# Colonic epithelial cell proteome after Citrobacter rodentium infection in mice lacking epithelial Dhps

Mice with Dhps deleted from the intestinal epithelium by Villin-Cre were infected orally with Citrobacter rodentium for 14 days. Their isolated colonic epithelial cells were compared with those of uninfected Dhps-deleted mice. Without DHPS, eIF5A cannot be hypusinated, which impairs translation of a subset of mRNAs; these mice develop more severe colitis after infection.

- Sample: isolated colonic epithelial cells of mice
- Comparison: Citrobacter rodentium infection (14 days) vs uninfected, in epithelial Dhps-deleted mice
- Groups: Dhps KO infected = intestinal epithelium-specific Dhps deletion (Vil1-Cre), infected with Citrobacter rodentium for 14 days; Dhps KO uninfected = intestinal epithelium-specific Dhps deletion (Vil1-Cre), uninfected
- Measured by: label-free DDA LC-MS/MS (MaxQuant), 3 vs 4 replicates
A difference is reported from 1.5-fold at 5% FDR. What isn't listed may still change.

Of 3020 proteins tested, 85 were higher and 106 lower in “Dhps KO infected” than in “Dhps KO uninfected”.

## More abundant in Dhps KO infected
Tgtp1/Tgtp2 (T-cell-specific guanine nucleotide triphosphate-binding protein 1): 140×, 3/3 agree; Dab2ip (Disabled homolog 2-interacting protein): 24×, 3/3 agree; Specc1l (Cytospin-A): 17×, 3/3 agree; Patj (InaD-like protein): 17×, 3/3 agree; Xdh (Xanthine dehydrogenase/oxidase): 15×, 3/3 agree; Eea1 (Early endosome antigen 1): 9.8×, 3/3 agree; Postn (Periostin): 9.6×, 3/3 agree; Stom (Stomatin): 8.3×, 3/3 agree; Anxa8 (Annexin A8): 8×, 3/3 agree; Psmb8 (Proteasome subunit beta type-8): 7.7×, 3/3 agree.
Gk (Glycerol kinase): 7.4×, 3/3 agree; Rap2c/Rap2a/Rap2b (Ras-related protein Rap-2c): 7.1×, 3/3 agree; Tgm2 (Protein-glutamine gamma-glutamyltransferase 2): 6.6×, 3/3 agree; H2-Aa (H-2 class II histocompatibility antigen, A-B alpha chain): 6.4×, 3/3 agree; Gbp2 (Guanylate-binding protein 2): 6.3×, 3/3 agree; Casp8 (Caspase-8): 5.8×, 3/3 agree; Parp14 (Protein mono-ADP-ribosyltransferase PARP14): 5.7×, 3/3 agree; Rrm1 (Ribonucleoside-diphosphate reductase large subunit): 5.5×, 3/3 agree; Clu (Clusterin): 5.4×, 3/3 agree; Ppl (Periplakin): 4.9×, 2/2 agree.
Mccc2 (Methylcrotonoyl-CoA carboxylase beta chain, mitochondrial): 4.5×, 3/3 agree; Polr2h (DNA-directed RNA polymerases I, II, and III subunit RPABC3): 4.2×, 3/3 agree; Ube2z (Ubiquitin-conjugating enzyme E2 Z): 4.2×, 2/2 agree; Stat1 (Signal transducer and activator of transcription 1): 4×, 3/3 agree; Snx3 (Sorting nexin-3): 3.9×, 3/3 agree; Ptpn1 (Tyrosine-protein phosphatase non-receptor type 1): 3.9×, 3/3 agree; Mcm4 (DNA replication licensing factor MCM4): 3.7×, 3/3 agree; Tap2 (Antigen peptide transporter 2): 3.6×, 3/3 agree; Gtpbp4 (GTP-binding protein 4): 3.2×, 3/3 agree; Wars1 (Tryptophan--tRNA ligase, cytoplasmic): 2.8×, 3/3 agree.
Gvin1 (Interferon-induced very large GTPase 1): 2.8×, 3/3 agree; Mcm6 (DNA replication licensing factor MCM6): 2.8×, 3/3 agree; Irgm1 (Immunity-related GTPase family M protein 1): 2.7×, 3/3 agree; Apoa1 (Apolipoprotein A-I): 2.7×, 3/3 agree; Vwa5a (von Willebrand factor A domain-containing protein 5A): 2.7×, 3/3 agree; Dnaja1 (DnaJ homolog subfamily A member 1): 2.6×, 3/3 agree; Dtx3l (E3 ubiquitin-protein ligase DTX3L): 2.6×, 3/3 agree; Sqle (Squalene monooxygenase): 2.5×, 3/3 agree; H2-D1/H2-L (H-2 class I histocompatibility antigen, D-B alpha chain): 2.5×, 3/3 agree; Arl2 (ADP-ribosylation factor-like protein 2): 2.5×, 3/3 agree.
Tfrc (Transferrin receptor protein 1): 2.5×, 3/3 agree; Reg3b (Regenerating islet-derived protein 3-beta): 2.4×, 3/3 agree; Nedd4 (E3 ubiquitin-protein ligase NEDD4): 2.3×, 3/3 agree; Nap1l1 (Nucleosome assembly protein 1-like 1): 2.2×, 3/3 agree; Gsdmd (Gasdermin-D): 2.2×, 3/3 agree; Eif2s2 (Eukaryotic translation initiation factor 2 subunit 2): 2.1×, 3/3 agree; Rangap1 (Ran GTPase-activating protein 1): 2.1×, 3/3 agree; Plscr1 (Phospholipid scramblase 1): 2.1×, 3/3 agree; Abce1 (ATP-binding cassette sub-family E member 1): 2.1×, 3/3 agree; Tnpo1 (Transportin-1): 2.1×, 3/3 agree.
Tjp2 (Tight junction protein 2): 2×, 3/3 agree; Eif4g1 (Eukaryotic translation initiation factor 4 gamma 1): 2×, 3/3 agree; Pfkl (ATP-dependent 6-phosphofructokinase, liver type): 2×, 3/3 agree; Xpo1 (Exportin-1): 2×, 3/3 agree; Rnh1 (Ribonuclease inhibitor): 1.9×, 3/3 agree; Shmt2 (Serine hydroxymethyltransferase, mitochondrial): 1.9×, 3/3 agree; Eif3a (Eukaryotic translation initiation factor 3 subunit A): 1.8×, 3/3 agree; Uap1 (UDP-N-acetylhexosamine pyrophosphorylase): 1.8×, 3/3 agree; Eif2s3x/Eif2s3y (Eukaryotic translation initiation factor 2 subunit 3, X-linked): 1.8×, 3/3 agree; Pkm (Pyruvate kinase PKM): 1.8×, 3/3 agree.
Casp1 (Caspase-1): 1.7×, 3/3 agree; Rps3 (Small ribosomal subunit protein uS3): 1.7×, 3/3 agree; Pafah1b3 (Platelet-activating factor acetylhydrolase IB subunit alpha1): 1.7×, 3/3 agree; Cct4 (T-complex protein 1 subunit delta): 1.7×, 3/3 agree; Snd1 (Staphylococcal nuclease domain-containing protein 1): 1.7×, 3/3 agree; Ddx3x/D1Pas1 (ATP-dependent RNA helicase DDX3X): 1.7×, 3/3 agree; Rps24 (Small ribosomal subunit protein eS24): 1.7×, 3/3 agree; Eif3c (Eukaryotic translation initiation factor 3 subunit C): 1.7×, 3/3 agree; Lbr (Delta(14)-sterol reductase LBR): 1.6×, 3/3 agree; Serpinb5 (Serpin B5): 1.6×, 3/3 agree.
Cct8 (T-complex protein 1 subunit theta): 1.6×, 3/3 agree; Plekha6 (Pleckstrin homology domain-containing family A member 6): 1.6×, 3/3 agree; Hk2 (Hexokinase-2): 1.6×, 3/3 agree; Metap2 (Methionine aminopeptidase 2): 1.6×, 3/3 agree; Rps6ka1 (Ribosomal protein S6 kinase alpha-1): 1.6×, 3/3 agree; Rpl28 (Large ribosomal subunit protein eL28): 1.6×, 3/3 agree; Rpl23 (Large ribosomal subunit protein uL14): 1.5×, 3/3 agree; Ddx5 (Probable ATP-dependent RNA helicase DDX5): 1.5×, 3/3 agree; Actn4 (Alpha-actinin-4): 1.5×, 3/3 agree; Rps15a (Small ribosomal subunit protein uS8): 1.5×, 3/3 agree.

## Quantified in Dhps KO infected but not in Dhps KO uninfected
Ido1 (Indoleamine 2,3-dioxygenase 1): 3/3 replicates; Cd74 (H-2 class II histocompatibility antigen gamma chain): 3/3 replicates; Exosc10 (Exosome complex component 10): 3/3 replicates; Abca1 (Phospholipid-transporting ATPase ABCA1): 3/3 replicates; Apob (Apolipoprotein B-100): 3/3 replicates.

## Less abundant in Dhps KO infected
Sbf1 (Myotubularin-related protein 5): 11×, 3/3 agree; Gsdmc2 (Gasdermin-C2): 8.1×, 3/3 agree; Selenom (Selenoprotein M): 7.9×, 2/2 agree; Adck5 (Uncharacterized aarF domain-containing protein kinase 5): 7.5×, 3/3 agree; Clca1 (Calcium-activated chloride channel regulator 1): 6.7×, 3/3 agree; Armc6 (Armadillo repeat-containing protein 6): 6.6×, 3/3 agree; Slc35d1 (Nucleotide sugar transporter SLC35D1): 5.9×, 3/3 agree; Nhlrc3 (NHL repeat-containing protein 3): 5.7×, 3/3 agree; Pm20d1 (N-fatty-acyl-amino acid synthase/hydrolase PM20D1): 5.6×, 3/3 agree; Hao2 (2-Hydroxyacid oxidase 2): 5.3×, 3/3 agree.
Aadac (Arylacetamide deacetylase): 5.3×, 3/3 agree; Fahd1 (Oxaloacetate tautomerase FAHD1, mitochondrial): 5.2×, 3/3 agree; Zw10 (Centromere/kinetochore protein zw10 homolog): 5.1×, 3/3 agree; Wdr5 (WD repeat-containing protein 5): 5.1×, 3/3 agree; Cox6a1 (Cytochrome c oxidase subunit 6A1, mitochondrial): 5.1×, 3/3 agree; Mlycd (Malonyl-CoA decarboxylase, mitochondrial): 5×, 3/3 agree; Chp2 (Calcineurin B homologous protein 2): 5×, 3/3 agree; Coa7 (Cytochrome c oxidase assembly factor 7): 4.5×, 3/3 agree; Arfgef2 (Brefeldin A-inhibited guanine nucleotide-exchange protein 2): 4.1×, 3/3 agree; Flad1 (FAD synthase): 3.9×, 3/3 agree.
Prcp (Lysosomal Pro-X carboxypeptidase): 3.9×, 3/3 agree; Gstm2 (Glutathione S-transferase Mu 2): 3.7×, 3/3 agree; Rtn4ip1 (NAD(P)H oxidoreductase RTN4IP1, mitochondrial): 3.7×, 3/3 agree; Exoc2 (Exocyst complex component 2): 3.6×, 3/3 agree; Pds5a (Sister chromatid cohesion protein PDS5 homolog A): 3.5×, 3/3 agree; Hccs (Holocytochrome c-type synthase): 3.4×, 3/3 agree; Elapor1 (Endosome/lysosome-associated apoptosis and autophagy regulator 1): 3.4×, 3/3 agree; Ces1f (Carboxylesterase 1F): 3.3×, 3/3 agree; Hmgb2 (High mobility group protein B2): 3.3×, 3/3 agree; Rexo2 (Oligoribonuclease, mitochondrial): 3.2×, 3/3 agree.
Chid1 (Chitinase domain-containing protein 1): 3.1×, 3/3 agree; Gfer (FAD-linked sulfhydryl oxidase ALR): 3.1×, 3/3 agree; Pcca (Propionyl-CoA carboxylase alpha chain, mitochondrial): 3×, 3/3 agree; Mrpl52 (Large ribosomal subunit protein mL52): 2.7×, 3/3 agree; Fech (Ferrochelatase, mitochondrial): 2.7×, 3/3 agree; Cisd3 (CDGSH iron-sulfur domain-containing protein 3, mitochondrial): 2.6×, 3/3 agree; Gstm1 (Glutathione S-transferase Mu 1): 2.6×, 3/3 agree; Ces2c (Acylcarnitine hydrolase): 2.6×, 3/3 agree; Cbr4 (3-oxoacyl-[acyl-carrier-protein] reductase): 2.5×, 3/3 agree; Cdhr2 (Cadherin-related family member 2): 2.5×, 3/3 agree.
Ctse (Cathepsin E): 2.5×, 3/3 agree; Ftl1 (Ferritin light chain 1): 2.5×, 3/3 agree; Txndc12 (Thioredoxin domain-containing protein 12): 2.3×, 3/3 agree; Psmb5 (Proteasome subunit beta type-5): 2.3×, 3/3 agree; Acot2/Acot1 (Acyl-coenzyme A thioesterase 2, mitochondrial): 2.3×, 3/3 agree; Acsm3 (Acyl-coenzyme A synthetase ACSM3, mitochondrial): 2.2×, 3/3 agree; Mrpl9 (Large ribosomal subunit protein bL9m): 2.2×, 3/3 agree; Pdlim1 (PDZ and LIM domain protein 1): 2.2×, 3/3 agree; Bphl (Serine hydrolase BPHL): 2.2×, 3/3 agree; Mrpl58 (Large ribosomal subunit protein mL62): 2.2×, 3/3 agree.
Cbr3 (Carbonyl reductase [NADPH] 3): 2.2×, 3/3 agree; Ndufv1 (NADH dehydrogenase [ubiquinone] flavoprotein 1, mitochondrial): 2.1×, 3/3 agree; Galnt6 (Polypeptide N-acetylgalactosaminyltransferase 6): 2.1×, 3/3 agree; Glb1 (Beta-galactosidase): 2.1×, 3/3 agree; Slc25a35 (Solute carrier family 25 member 35): 2.1×, 3/3 agree; Vwa8 (von Willebrand factor A domain-containing protein 8): 2×, 3/3 agree; Cisd2 (CDGSH iron-sulfur domain-containing protein 2): 2×, 3/3 agree; Rbbp7 (Histone-binding protein RBBP7): 2×, 3/3 agree; Acp5 (Tartrate-resistant acid phosphatase type 5): 2×, 3/3 agree; Hdhd3 (Haloacid dehalogenase-like hydrolase domain-containing protein 3): 2×, 3/3 agree.
Tmed4 (Transmembrane emp24 domain-containing protein 4): 2×, 3/3 agree; Dnaja3 (DnaJ homolog subfamily A member 3, mitochondrial): 2×, 3/3 agree; Cyp4f14 (Leukotriene-B4 omega-hydroxylase 3): 1.9×, 3/3 agree; Micos13 (MICOS complex subunit MIC13): 1.9×, 3/3 agree; Tbrg4 (FAST kinase domain-containing protein 4): 1.9×, 3/3 agree; Rps29 (Small ribosomal subunit protein uS14): 1.9×, 3/3 agree; Tmt1b (Thiol S-methyltransferase TMT1B): 1.9×, 3/3 agree; Sdha (Succinate dehydrogenase [ubiquinone] flavoprotein subunit, mitochondrial): 1.9×, 3/3 agree; Ndufb4 (NADH dehydrogenase [ubiquinone] 1 beta subcomplex subunit 4): 1.9×, 3/3 agree; Crip1 (Cysteine-rich protein 1): 1.9×, 3/3 agree.
Clybl (Citramalyl-CoA lyase, mitochondrial): 1.9×, 3/3 agree; Pccb (Propionyl-CoA carboxylase beta chain, mitochondrial): 1.9×, 3/3 agree; Acss1 (Acetyl-coenzyme A synthetase 2-like, mitochondrial): 1.9×, 3/3 agree; Tst (Thiosulfate sulfurtransferase): 1.8×, 3/3 agree; Mccc1 (Methylcrotonoyl-CoA carboxylase subunit alpha, mitochondrial): 1.8×, 3/3 agree; Sdhc (Succinate dehydrogenase cytochrome b560 subunit, mitochondrial): 1.8×, 3/3 agree; Cox6c (Cytochrome c oxidase subunit 6C): 1.8×, 3/3 agree; Hadh (Hydroxyacyl-coenzyme A dehydrogenase, mitochondrial): 1.8×, 3/3 agree; Npc2 (NPC intracellular cholesterol transporter 2): 1.8×, 3/3 agree; Ndufv2 (NADH dehydrogenase [ubiquinone] flavoprotein 2, mitochondrial): 1.8×, 3/3 agree.
Ndufs7 (NADH dehydrogenase [ubiquinone] iron-sulfur protein 7, mitochondrial): 1.7×, 3/3 agree; Ndufb9 (NADH dehydrogenase [ubiquinone] 1 beta subcomplex subunit 9): 1.7×, 3/3 agree; Tmed3 (Transmembrane emp24 domain-containing protein 3): 1.7×, 3/3 agree; Aldh2 (Aldehyde dehydrogenase, mitochondrial): 1.7×, 3/3 agree; Ndufa8 (NADH dehydrogenase [ubiquinone] 1 alpha subcomplex subunit 8): 1.7×, 3/3 agree; Ndufs1 (NADH-ubiquinone oxidoreductase 75 kDa subunit, mitochondrial): 1.7×, 3/3 agree; Ppa2 (Inorganic pyrophosphatase 2, mitochondrial): 1.7×, 3/3 agree; Etfdh (Electron transfer flavoprotein-ubiquinone oxidoreductase, mitochondrial): 1.6×, 3/3 agree; Eppk1 (Epiplakin): 1.6×, 3/3 agree; Ndufb3 (NADH dehydrogenase [ubiquinone] 1 beta subcomplex subunit 3): 1.6×, 3/3 agree.
Acaa2 (3-ketoacyl-CoA thiolase, mitochondrial): 1.6×, 3/3 agree; Plcd1 (1-phosphatidylinositol 4,5-bisphosphate phosphodiesterase delta-1): 1.6×, 3/3 agree; Ctsa (Lysosomal protective protein): 1.6×, 3/3 agree; Sdhb (Succinate dehydrogenase [ubiquinone] iron-sulfur subunit, mitochondrial): 1.6×, 3/3 agree; Mecr (Enoyl-[acyl-carrier-protein] reductase, mitochondrial): 1.6×, 3/3 agree; Pdia5 (Protein disulfide-isomerase A5): 1.6×, 3/3 agree; Hist1h2ap/Hist1h2ao/Hist1h2an/… (Histone H2A type 1-P): 1.6×, 3/3 agree; Atad1 (Outer mitochondrial transmembrane helix translocase): 1.6×, 3/3 agree; Ethe1 (Persulfide dioxygenase ETHE1, mitochondrial): 1.6×, 3/3 agree; Atp2a3 (Sarcoplasmic/endoplasmic reticulum calcium ATPase 3): 1.5×, 3/3 agree.
Gstk1 (Glutathione S-transferase kappa 1): 1.5×, 3/3 agree; Chdh (Choline dehydrogenase, mitochondrial): 1.5×, 3/3 agree; Acadvl (Very long-chain specific acyl-CoA dehydrogenase, mitochondrial): 1.5×, 3/3 agree; Ndufa5 (NADH dehydrogenase [ubiquinone] 1 alpha subcomplex subunit 5): 1.5×, 3/3 agree; Aifm1 (Apoptosis-inducing factor 1, mitochondrial): 1.5×, 3/3 agree; Ndufa9 (NADH dehydrogenase [ubiquinone] 1 alpha subcomplex subunit 9, mitochondrial): 1.5×, 3/3 agree.

Many of the increased proteins are interferon-gamma targets, including Tgtp1, Gbp2, Stat1, the immunoproteasome subunit Psmb8, the peptide transporter Tap2, MHC class II H2-Aa and Cd74, and Ido1. Some rise many-fold because they are barely detected in uninfected cells. Cytochrome c oxidase subunits Cox6a1 and Cox6c and glutathione S-transferases Gstm2 and Gstk1 are among the decreased proteins.